Small molecules identified in raw cucumber (Cucumis sativus)

Raw cucumber fruit was extracted and profiled by untargeted liquid chromatography with tandem mass spectrometry, and compounds were named by matching fragmentation spectra to public libraries. The sample is part of a survey of common foods.

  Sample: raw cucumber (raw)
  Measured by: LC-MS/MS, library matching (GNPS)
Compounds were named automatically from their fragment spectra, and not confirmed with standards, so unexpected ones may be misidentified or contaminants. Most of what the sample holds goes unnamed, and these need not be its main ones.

  Adenine
  Riboflavin
  Tryptophan
  Tyrosine

The named compounds are widespread primary metabolites, including aromatic amino acids, the nucleobase adenine and riboflavin (vitamin B2). Few cucumber-specific compounds are named, which reflects the limited coverage of spectral libraries.